Carbonic anhydrase (cynT), Pseudomonas putida

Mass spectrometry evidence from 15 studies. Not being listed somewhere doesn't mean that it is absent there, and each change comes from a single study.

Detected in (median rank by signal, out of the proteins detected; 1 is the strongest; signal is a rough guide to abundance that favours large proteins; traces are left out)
* cultured cells [#190 of 2000 (14 studies, middle half 140 to 240)]

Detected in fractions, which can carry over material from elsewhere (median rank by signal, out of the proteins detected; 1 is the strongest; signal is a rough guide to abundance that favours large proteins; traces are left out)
* cultured cells, membranes [#270 of 2400 (1 study)]

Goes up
* membrane-enriched fraction of cultured Pseudomonas putida BIRD-1 ΔaepXVW mutant cells; 2-aminoethylphosphonate as sole phosphorus source vs low phosphate: 2.4× (n=3)

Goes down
* engineered Pseudomonas putida KT2440 strain grown in M9 minimal medium; p-coumarate added to D-alanine and L-malate vs D-alanine and L-malate alone: 1.6× (n=3)
* Pseudomonas putida KT2440 isoprenol-producing CRISPRi strains; CRISPRi of PP_0812, PP_0815 vs control strain: 1.7× (n=3)
* Pseudomonas putida KT2440 isoprenol-producing CRISPRi strains; CRISPRi of PP_0813, PP_0814, PP_1769 vs control strain: 1.7× (n=3)
* Pseudomonas putida KT2440 CRISPRi strains engineered for isoprenol production; CRISPRi PP_0813+PP_0814+PP_0815 vs control strain: 1.8× (n=3)
* Pseudomonas putida KT2440 CRISPRi strains engineered for isoprenol production; CRISPRi PP_0814+PP_0815+PP_1506 vs control strain: 1.6× (n=3)